# Rattus norvegicus Nars2 – asparagine--tRNA ligase

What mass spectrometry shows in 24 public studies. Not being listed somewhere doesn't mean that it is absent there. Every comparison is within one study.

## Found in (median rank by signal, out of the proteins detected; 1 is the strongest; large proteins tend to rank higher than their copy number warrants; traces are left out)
• cerebellar white matter	no. 2300 of 4900 (1 study)
• kidney tubules	no. 2600 of 5900 (1 study)
• heart left ventricle	no. 2000 of 3300 (3 studies, 1900 to 2100)
• heart	no. 2400 of 4600 (5 studies, 1600 to 3000)
• kidney	no. 3100 of 7300 (3 studies, 2900 to 4500)
• right ventricle	no. 2700 of 5300 (1 study)
• left ventricle	no. 2700 of 5400 (1 study)
• atrial cardiomyocytes	no. 2500 of 4400 (1 study)
• liver	no. 2700 of 5300 (2 studies, 2200 to 3300)
• cerebellum molecular layer	no. 2700 of 5100 (1 study)
• left atrium	no. 3200 of 5600 (1 study)
• glomerulus	no. 3400 of 6200 (1 study)
• right atrium	no. 3300 of 5700 (1 study)
• trigeminal ganglion	no. 3100 of 4800 (1 study)
• submandibular gland	no. 3300 of 4700 (1 study)
• NR8383 cells	no. 3900 of 6000 (1 study)
• neurointermediate lobe of pituitary	no. 4500 of 7800 (1 study)
• hippocampus	no. 4900 of 8500 (2 studies, 4800 to 5100)
• INS-1E cells	no. 5600 of 10000 (1 study)
• primitive heart tube	no. 5000 of 7100 (1 study)

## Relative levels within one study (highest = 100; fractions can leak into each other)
• fractions of INS-1E cells: membranes 100, whole 35, nucleus 16

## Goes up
• 3 days of differentiation vs undifferentiated myoblasts, in membrane-enriched fraction of rat L6 myoblast cell line differentiated into myotubes: 1.5× (n=3)
• 7-day myotubes vs undifferentiated myoblasts, in membrane-enriched fraction of rat L6 myoblast cell line differentiated into myotubes: 1.8× (n=3)

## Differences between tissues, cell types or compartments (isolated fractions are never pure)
• membrane fraction vs total lysate, in Rattus norvegicus INS-1E cells: 2.2× higher (n=3)
• tubules vs glomeruli, after ex vivo perifusion, in Rattus norvegicus: 2× higher (n=3)